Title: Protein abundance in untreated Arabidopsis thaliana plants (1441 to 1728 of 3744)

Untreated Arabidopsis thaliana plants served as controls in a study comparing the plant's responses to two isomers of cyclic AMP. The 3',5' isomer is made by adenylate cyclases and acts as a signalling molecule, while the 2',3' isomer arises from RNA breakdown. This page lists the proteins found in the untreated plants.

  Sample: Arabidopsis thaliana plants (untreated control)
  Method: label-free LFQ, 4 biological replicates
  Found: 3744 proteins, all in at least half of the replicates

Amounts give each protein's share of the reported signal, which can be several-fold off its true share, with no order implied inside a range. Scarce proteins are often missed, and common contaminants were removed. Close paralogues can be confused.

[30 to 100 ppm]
  4CLL5 Peroxisomal OPC-8:0-CoA ligase 1 [Q84P21]
  AATP1 ADP,ATP carrier protein 1, chloroplastic [Q39002]
  ABCF3 ABC transporter F family member 3 [Q8H0V6]
  ACBP6 Acyl-CoA-binding domain-containing protein 6 [P57752]
  ACLB-2 ATP-citrate synthase beta chain protein 2 [Q9FGX1]
  AHA3 ATPase 3, plasma membrane-type [P20431]
  AHB2 Anaerobic nitrite reductase AHB2 [O24521]
  AIG2A Protein AIG2 A [P54121]
  AKHSDH2 Bifunctional aspartokinase/homoserine dehydrogenase 2, chloroplastic [O81852]
  ALDH6B2 Methylmalonate-semialdehyde dehydrogenase [acylating], mitochondrial [Q0WM29]
  AMPD AMP deaminase [O80452]
  AOC3 Allene oxide cyclase 3, chloroplastic [Q9LS01]
  APS2 ATP sulfurylase 2 [Q43870]
  APS3 ATP-sulfurylase 3, chloroplastic [O23324]
  APXT L-ascorbate peroxidase T, chloroplastic [Q42593]
  ARF3 ADP-ribosylation factor 3 [P40940]
  ARGAH1 Arginase 1, mitochondrial [P46637]
  ARP2 Large ribosomal subunit protein uL3y [P22738]
  At1g01080 RNA-binding (RRM/RBD/RNP motifs) family protein [AT1G01080]
  At1g02080 Uncharacterized protein At1g02080 [AT1G02080]
  At1g05350 Ubiquitin-like modifier-activating enzyme 5 [O23034]
  At1g07440 Tropinone reductase homolog At1g07440 [P0DKI3]
  At1g10510 embryo defective 2004 [AT1G10510]
  At1g10580 Pre-mRNA-processing factor 17 [AT1G10580]
  At1g10590 At1g10590/F20B24_1 [AT1G10590]
  At1g14710 (thale cress) hypothetical protein [AT1G14710]
  At1g22430 Alcohol dehydrogenase-like 1 [Q9SK86]
  AT1G48620.1 high mobility group A5
  At1g50380 Prolyl endopeptidase [AT1G50380]
  At1g50920 Nucleolar GTP-binding protein 1 [Q9C6I8]
  At1g56580 SMALLER WITH VARIABLE BRANCHES [AT1G56580]
  At1g59960 NADP-dependent oxidoreductase domain-containing protein [AT1G59960]
  At1g62640 Beta-ketoacyl-[acyl-carrier-protein] synthase III, chloroplastic [P49243]
  At1g62780 Dimethylallyl, adenosine tRNA methylthiotransferase [AT1G62780]
  At1g66070 Eukaryotic translation initiation factor 3 subunit J [AT1G66070]
  At1g67680 Signal recognition particle subunit SRP72 [AT1G67680]
  At1g79010 NADH dehydrogenase [ubiquinone] iron-sulfur protein 8-A, mitochondrial [Q42599]
  At2g03510 Expressed protein [AT2G03510]
  At2g04520 Eukaryotic translation initiation factor 4C [AT2G04520]
  At2g19870 rRNA methyltransferase 1, mitochondrial [AT2G19870]
  At2g25830 Probable transcriptional regulatory protein At2g25830 [O82314]
  At2g25970 K Homology domain-containing protein [AT2G25970]
  At2g26230 Uricase [O04420]
  At2g30930 Expressed protein [AT2G30930]
  At2g33255 Haloacid dehalogenase-like hydrolase domain-containing protein At2g33255 [Q8RYE9]
  At2g34460 Uncharacterized protein At2g34460, chloroplastic [Q8H124]
  At2g42690 Phospholipase A1-IIdelta [Q9SJI7]
  At2g43620 Endochitinase At2g43620 [O22841]
  At2g43945 Cysteine sulfinate desulfinase/cysteine desulfurase and related enzymes [AT2G43945]
  At2g44310 (thale cress) hypothetical protein [AT2G44310]
  At2g45300 3-phosphoshikimate 1-carboxyvinyltransferase, chloroplastic [P05466]
  At3g03100 Probable NADH dehydrogenase [ubiquinone] 1 alpha subcomplex subunit 12 [Q9M9M9]
  At3g03920 Putative H/ACA ribonucleoprotein complex subunit 1-like protein 1 [Q8VZT0]
  At3g08943 ARM repeat superfamily protein [AT3G08943]
  At3g11780 MD-2-related lipid recognition domain-containing protein / ML domain-containing protein [AT3G11780]
  AT3G12670.1 CTP synthase 2, embryo defective 2742
  At3g13160 Small ribosomal subunit protein mS79 (rPPR3b) [Q9LK57]
  At3g15090 AT3g15090/K15M2_24 [AT3G15090]
  At3g20790 NAD(P)-binding Rossmann-fold superfamily protein [AT3G20790]
  AT3G29185 BIOGENESIS FACTOR REQUIRED FOR ATP SYNTHASE 1
  AT3G47800.1
  At3g49470 Nascent polypeptide-associated complex subunit alpha-like protein 2 [Q94JX9]
  AT3G55220.1 spliceosome-associated protein 130 b, Arabidopsis thaliana spliceosome-associated protein 130 b
  At3g59780 Rhodanese/Cell cycle control phosphatase superfamily protein [AT3G59780]
  At3g61870 Plant/protein [AT3G61870]
  At3g62310 Probable pre-mRNA-splicing factor ATP-dependent RNA helicase DEAH2 [Q9LZQ9]
  At3g63540 Thylakoid lumenal 19 kDa protein, chloroplastic [P82658]
  At4g08520 Coatomer subunit zeta-3 [Q8H1F4]
  At4g18030 Probable methyltransferase PMT14 [Q94EJ6]
  At4g18810 NAD(P)-binding Rossmann-fold superfamily protein [AT4G18810]
  At4g18930 Cyclic phosphodiesterase [O04147]
  AT4G22010.1 SKU5 similar 4
  At4g26870 Aspartate--tRNA ligase 1, cytoplasmic [Q8H104]
  At4g27700 Rhodanese-like domain-containing protein 14, chloroplastic [Q94A65]
  At4g34920 Phosphatidylinositol-specific phospholipase C X domain-containing protein [AT4G34920]
  At4g35850 Pentatricopeptide repeat-containing protein At4g35850, mitochondrial [Q8VYR5]
  At4g36195 Prolyl carboxypeptidase like protein [AT4G36195]
  At4g39280 Phenylalanine--tRNA ligase alpha subunit, cytoplasmic [Q9T034]
  AT4G39960.2 DNA J protein A5
  At5g01750 Protein LURP-one-related 15 [Q9LZX1]
  At5g11770 NADH dehydrogenase [ubiquinone] iron-sulfur protein 7, mitochondrial [Q42577]
  At5g13980 Probable alpha-mannosidase At5g13980 [Q8LPJ3]
  AT5G14030.5
  At5g15610 Uncharacterized protein At5g15610 [AT5G15610]
  At5g17530 phosphoglucomutase (alpha-D-glucose-1,6-bisphosphate-dependent) [AT5G17530]
  At5g21060 Homoserine dehydrogenase [AT5G21060]
  At5g24260 At5g24260 [AT5G24260]
  AT5G38530.1 tryptophan synthase beta type 2
  At5g42850 Thioredoxin-like protein Clot [Q9FMN4]
  At5g44380 Berberine bridge enzyme-like 24 [Q9FKV0]
  At5g47890 NADH dehydrogenase [ubiquinone] 1 alpha subcomplex subunit 2 [Q9FIJ2]
  At5g54750 Trafficking protein particle complex subunit [AT5G54750]
  At5g57330 glucose-6-phosphate 1-epimerase [AT5G57330]
  At5g61970 Signal recognition particle subunit SRP68 [AT5G61970]
  At5g65750 2-oxoglutarate dehydrogenase, E1 component [AT5G65750]
  AVPL1 Pyrophosphate-energized membrane proton pump 2 [Q56ZN6]
  BCAT5 Branched-chain-amino-acid aminotransferase 5, chloroplastic [Q9FYA6]
  BGLU26 Beta-glucosidase 26, peroxisomal [O64883]
  BIO2 Biotin synthase, mitochondrial [P54967]
  BIP1 Heat shock 70 kDa protein BIP1 [Q9LKR3]
  BPA1 Binding partner of ACD11 1 [Q9LFD5]
  BRO1 Vacuolar-sorting protein BRO1 [F4HXZ1]
  CAS1 Cycloartenol synthase [P38605]
  CAT1 Catalase-1 [Q96528]
  CATHB3 Cathepsin B-like protease 3 [Q94K85]
  CBSX1 CBS domain-containing protein CBSX1, chloroplastic [O23193]
  CBSX2 CBS domain-containing protein CBSX2, chloroplastic [Q9C5D0]
  CCR1 Cinnamoyl-CoA reductase 1 [Q9S9N9]
  CCT6B T-complex protein 1 subunit zeta 2 [Q8L7N0]
  CESA3 Cellulose synthase A catalytic subunit 3 [UDP-forming] [Q941L0]
  CHL Chloroplastic lipocalin [Q9STS7]
  CJD1 Protein CHLOROPLAST J-LIKE DOMAIN 1, chloroplastic [Q93WG3]
  CLC-A Chloride channel protein CLC-a [P92941]
  CLO 110 kDa U5 small nuclear ribonucleoprotein component CLO [Q9LNC5]
  CLPR2 ATP-dependent Clp protease proteolytic subunit-related protein 2, chloroplastic [Q9XJ36]
  CLPT1 ATP-dependent Clp protease ATP-binding subunit CLPT1, chloroplastic [Q93WL3]
  COX6B-1 Cytochrome c oxidase subunit 6b-1 [Q9S7L9]
  CPN60B3 Chaperonin 60 subunit beta 3, chloroplastic [C0Z361]
  CPP1 Protein CHAPERONE-LIKE PROTEIN OF POR1, chloroplastic [Q9FN50]
  CSD1 Superoxide dismutase [Cu-Zn] 1 [P24704]
  CSE Caffeoylshikimate esterase [Q9C942]
  CSN3 COP9 signalosome complex subunit 3 [Q8W575]
  CSN4 COP9 signalosome complex subunit 4 [Q8L5U0]
  CuAOzeta Amine oxidase [copper-containing] zeta, peroxisomal [Q8L866]
  CYN Cyanate hydratase [O22683]
  CYP19-4 Peptidyl-prolyl cis-trans isomerase CYP19-4 [Q8LDP4]
  CYP71B6 Cytochrome P450 71B6 [O65787]
  CYP71B7 Cytochrome P450 71B7 [Q96514]
  CYP97A3 Protein LUTEIN DEFICIENT 5, chloroplastic [Q93VK5]
  CYP98A3 Cytochrome P450 98A3 [O22203]
  CYS6 Cysteine proteinase inhibitor 6 [Q8H0X6]
  DDB1A DNA damage-binding protein 1a [Q9M0V3]
  DEGP7 Protease Do-like 7 [Q8RY22]
  DELTA-OAT Ornithine aminotransferase, mitochondrial [Q9FNK4]
  DIR20 Dirigent protein 20 [Q9C891]
  DIT2-1 Dicarboxylate transporter 2.1, chloroplastic [Q9FMF7]
  DJ1B Protein DJ-1 homolog B [Q9MAH3]
  DJ1E DJ-1 protein homolog E [Q9ZV19]
  DPE1 4-alpha-glucanotransferase DPE1, chloroplastic/amyloplastic [Q9LV91]
  DRG3 Developmentally-regulated G-protein 3 [Q9SVA6]
  DRP2A Dynamin-2A [Q9SE83]
  DSP4 Phosphoglucan phosphatase DSP4, chloroplastic [Q9FEB5]
  ECR1 NEDD8-activating enzyme E1 catalytic subunit [O65041]
  EGY2 Probable zinc metalloprotease EGY2, chloroplastic [Q9FFK3]
  EMB2731 ER membrane protein complex subunit 8/9 homolog [Q9FG71]
  EMB2761 Threonine--tRNA ligase, chloroplastic/mitochondrial 2 [F4IFC5]
  EMB2768 Tyrosine--tRNA ligase, chloroplastic/mitochondrial [Q9M876]
  ERD3 Probable methyltransferase PMT21 [Q94II3]
  EXA1 Protein ESSENTIAL FOR POTEXVIRUS ACCUMULATION 1 [Q9FMM3]
  FAAH Fatty acid amide hydrolase [Q7XJJ7]
  FACE1 CAAX prenyl protease 1 homolog [Q8RX88]
  FAHD1/FAHD2 Oxaloacetate tautomerase FAHD1, mitochondrial [Q93ZE5]
  FAMT Farnesoic acid carboxyl-O-methyltransferase [Q9FYC4]
  FER1 Ferritin-1, chloroplastic [Q39101]
  FKBP12 Peptidyl-prolyl cis-trans isomerase FKBP12 [Q8LGG0]
  FKBP16-3 Peptidyl-prolyl cis-trans isomerase FKBP16-3, chloroplastic [O22870]
  FLK Flowering locus K homology domain [Q9SR13]
  FOLD4 Bifunctional protein FolD 4, chloroplastic [O65271]
  FSD3 Superoxide dismutase [Fe] 3, chloroplastic [Q9FMX0]
  FTSH3 ATP-dependent zinc metalloprotease FTSH 3, mitochondrial [Q84WU8]
  FTSZ1 Cell division protein FtsZ homolog 1, chloroplastic [Q42545]
  FYPP3 Phytochrome-associated serine/threonine-protein phosphatase 3 [Q9LHE7]
  GLDH L-galactono-1,4-lactone dehydrogenase, mitochondrial [Q9SU56]
  GLUTRBP Glutamyl-tRNA reductase-binding protein, chloroplastic [Q9LU39]
  GLYR2 Glyoxylate/succinic semialdehyde reductase 2, chloroplastic [F4I907]
  GNAT8 GCN5-related N-acetyltransferase 8 [Q9ZV06]
  GPAT4 Glycerol-3-phosphate 2-O-acyltransferase 4 [Q9LMM0]
  GPX1 Phospholipid hydroperoxide glutathione peroxidase 1, chloroplastic [P52032]
  GRF7 14-3-3-like protein GF14 nu [Q96300]
  GSTZ1 Glutathione S-transferase Z1 [Q9ZVQ3]
  HAT Zinc finger BED domain-containing protein DAYSLEEPER [Q9M2N5]
  HCF101 Fe-S cluster assembly factor HCF101, chloroplastic [Q6STH5]
  HHL1 Protein HHL1, chloroplastic [Q8LDL0]
  HISN1B ATP phosphoribosyltransferase 2, chloroplastic [Q8GSJ1]
  HMGS Hydroxymethylglutaryl-CoA synthase [P54873]
  HNL Alpha-hydroxynitrile lyase [Q9LFT6]
  HPR2 Glyoxylate/hydroxypyruvate reductase A HPR2 [Q9CA90]
  HSK Homoserine kinase [Q8L7R2]
  HSP70-16 Heat shock 70 kDa protein 16 [Q9SAB1]
  HSP90-3 Heat shock protein 90-3 [P51818]
  IBR3 Probable acyl-CoA dehydrogenase IBR3 [Q8RWZ3]
  IDH6 Isocitrate dehydrogenase [NAD] catalytic subunit 6, mitochondrial [Q8LG77]
  ILL4 IAA-amino acid hydrolase ILR1-like 4 [O04373]
  IMDH2 3-isopropylmalate dehydrogenase 2, chloroplastic [P93832]
  JAL41 Jacalin-related lectin 41 [Q9FGC5]
  KDSA1 2-dehydro-3-deoxyphosphooctonate aldolase 1 [Q9AV97]
  KEA2 K(+) efflux antiporter 2, chloroplastic [O65272]
  KING1 SNF1-related protein kinase regulatory subunit gamma-1 [Q8LBB2]
  LACS6 Long chain acyl-CoA synthetase 6, peroxisomal [Q8LPS1]
  LPAT2 1-acyl-sn-glycerol-3-phosphate acyltransferase 2 [Q8LG50]
  LYSA1 Diaminopimelate decarboxylase 1, chloroplastic [Q949X7]
  MAGO Protein mago nashi homolog [O23676]
  MAP1A Methionine aminopeptidase 1A [Q9SLN5]
  MAP65-1 65-kDa microtubule-associated protein 1 [Q9FLP0]
  MDAR3 Monodehydroascorbate reductase 3 [Q9SR59]
  MES2 Methylesterase 2 [O80476]
  Mge2 GrpE protein homolog 2, mitochondrial [Q8LB47]
  MLP28 MLP-like protein 28 [Q9SSK9]
  MLP328 MLP-like protein 328 [Q9ZVF3]
  MLP329 MLP-like protein 329 [Q9ZVF2]
  MPH1 Protein MAINTENANCE OF PSII UNDER HIGH LIGHT 1 [Q9FL44]
  MRF3 MA3 DOMAIN-CONTAINING TRANSLATION REGULATORY FACTOR 3 [Q8W4Q4]
  MRSA2 Peptide methionine sulfoxide reductase A2 [Q9LY15]
  MSRB2 Peptide methionine sulfoxide reductase B2, chloroplastic [Q9C5C8]
  NIFS1 Cysteine desulfurase, mitochondrial [O49543]
  NOP5-1 Probable nucleolar protein 5-1 [O04658]
  NTF2B Nuclear transport factor 2B [Q9C7F5]
  OEP24B Outer envelope pore protein 24B, chloroplastic [Q8H0Y1]
  OMR1 Threonine dehydratase biosynthetic, chloroplastic [Q9ZSS6]
  OST1A Dolichyl-diphosphooligosaccharide--protein glycosyltransferase subunit 1A [Q9SFX3]
  OST3B Probable dolichyl-diphosphooligosaccharide--protein glycosyltransferase subunit 3B [Q9SYB5]
  OVA1 Methionine--tRNA ligase, chloroplastic/mitochondrial [Q9M2T9]
  OVA4 Tryptophan--tRNA ligase, chloroplastic/mitochondrial [Q8RXE9]
  OVA5 Lysine--tRNA ligase, chloroplastic/mitochondrial [Q9LJE2]
  P4H5 Prolyl 4-hydroxylase 5 [Q24JN5]
  PAE11 Pectin acetylesterase 11 [Q9FH82]
  PAPP5 Serine/threonine-protein phosphatase 5 [Q84XU2]
  PATL1 Patellin-1 [Q56WK6]
  PATL4 Patellin-4 [Q94C59]
  PBB1 Proteasome subunit beta type-7-A [O23710]
  PDF1A Peptide deformylase 1A, chloroplastic/mitochondrial [Q9FV53]
  PDR2 Probable manganese-transporting ATPase PDR2 [Q9LT02]
  PER42 Peroxidase 42 [Q9SB81]
  PFK5 ATP-dependent 6-phosphofructokinase 5, chloroplastic [Q8VYN6]
  PGL3 6-phosphogluconolactonase 3, chloroplastic [Q84WW2]
  PGRL1A PGR5-like protein 1A, chloroplastic [Q8H112]
  PHOS34 Universal stress protein PHOS34 [Q8L4N1]
  PMD2 Peroxisomal and mitochondrial division factor 2 [Q9SHJ6]
  PORC Protochlorophyllide reductase C, chloroplastic [O48741]
  PPC3-1.2 Probable protein phosphatase 2C 20 [Q9SIU8]
  PPD6 PsbP domain-containing protein 6, chloroplastic [Q9LXX5]
  PRMT11 Protein arginine N-methyltransferase 1.1 [Q9SU94]
  PROC1 Pyrroline-5-carboxylate reductase [P54904]
  PRP19B Pre-mRNA-processing factor 19 homolog 2 [O22785]
  PSA3 Photosystem I assembly factor PSA3, chloroplastic [Q9M3C6]
  PTAC14 Protein PLASTID TRANSCRIPTIONALLY ACTIVE 14 [Q84JF5]
  PTP1 Protein-tyrosine-phosphatase PTP1 [O82656]
  PUMPKIN Uridylate kinase PUMPKIN, chloroplastic [Q9LSA9]
  PUR2 Phosphoribosylamine--glycine ligase, chloroplastic [P52420]
  PUR7 Phosphoribosylaminoimidazole-succinocarboxamide synthase, chloroplastic [P38025]
  PVA11 Vesicle-associated protein 1-1 [Q8VZ95]
  PYG7 Tetratricopeptide repeat domain-containing protein PYG7, chloroplastic [B9DHG0]
  PYR4 Dihydroorotase, mitochondrial [O04904]
  QCR9 Cytochrome b-c1 complex subunit 9, mitochondrial [Q9LXJ2]
  RACK1C Small ribosomal subunit protein RACK1x [Q9LV28]
  RAF1.1 Rubisco accumulation factor 1.1, chloroplastic [Q9LKR8]
  RBP45B Polyadenylate-binding protein RBP45B [Q9SAB3]
  RBP45C Polyadenylate-binding protein RBP45C [Q93W34]
  RBSK Ribokinase [A1A6H3]
  RD19A Cysteine protease RD19A [P43296]
  RD21B Probable cysteine protease RD21B [Q9FMH8]
  RER3 Protein RETICULATA-RELATED 3, chloroplastic [Q9C9Z2]
  RFNR2 Ferredoxin--NADP reductase, root isozyme 2, chloroplastic [Q9S9P8]
  RH37 DEAD-box ATP-dependent RNA helicase 37 [Q84W89]
  RPL10AC Large ribosomal subunit protein uL1x [P59231]
  RPL13AD Large ribosomal subunit protein uL13w [Q9FKC0]
  RPL18B Large ribosomal subunit protein eL18y [P42791]
  RPL30B Large ribosomal subunit protein eL30y [Q8VZ19]
  RPL32B Large ribosomal subunit protein eL32y [Q9FHG2]
  RPP3B Large ribosomal subunit protein P3y [Q9LVC9]
  RPS14C Small ribosomal subunit protein uS11x [P42036]
  RPS6 Small ribosomal subunit protein bS6c [Q8VY91]
  S-ACP-DES5 Stearoyl-[acyl-carrier-protein] 9-desaturase 5, chloroplastic [Q9M879]
  SCAMP3 Secretory carrier-associated membrane protein 3 [Q9M5P2]
  SDC Serine decarboxylase [Q9MA74]
  SDR1 (+)-neomenthol dehydrogenase [Q9M2E2]
  SDRA Short-chain dehydrogenase/reductase SDRA [Q9S9W2]
  SLY1 SEC1 family transport protein SLY1 [Q9SL48]
  SR34 Serine/arginine-rich-splicing factor SR34 [O22315]
  SSL12 Protein STRICTOSIDINE SYNTHASE-LIKE 12 [P94111]
  SSU3 3-isopropylmalate dehydratase small subunit 3 [Q9LYT7]
  STT3B Dolichyl-diphosphooligosaccharide--protein glycosyltransferase subunit STT3B [Q9FX21]
  SYNO Asparagine--tRNA ligase, chloroplastic/mitochondrial [O48593]
  TGD2 Protein TRIGALACTOSYLDIACYLGLYCEROL 2, chloroplastic [Q9LTR2]
  TIC22 Protein TIC 22, chloroplastic [Q9SZB2]
  TIF4A-2 Eukaryotic initiation factor 4A-2 [P41377]
  TIM23-2 Mitochondrial import inner membrane translocase subunit TIM23-2 [Q38820]
  TL17 Thylakoid lumenal 17.4 kDa protein, chloroplastic [P81760]
  TOC34 Translocase of chloroplast 34, chloroplastic [Q38906]
  TOM20-2 Mitochondrial import receptor subunit TOM20-2 [P82873]
  U2A' U2 small nuclear ribonucleoprotein A' [P43333]
  UGD4 UDP-glucose 6-dehydrogenase 4 [Q9FM01]
  UGT75D1 UDP-glycosyltransferase 75D1 [O23406]
  UGT78D1 Flavonol-3-O-rhamnosyltransferase [Q9S9P6]
  UGT85A2 UDP-glycosyltransferase 85A2 [Q9ZWJ3]
  WHY1 Single-stranded DNA-binding protein WHY1, chloroplastic [Q9M9S3]
  XTH24 Xyloglucan endotransglucosylase/hydrolase protein 24 [P24806]
  YKT61 VAMP-like protein YKT61 [Q9ZRD6]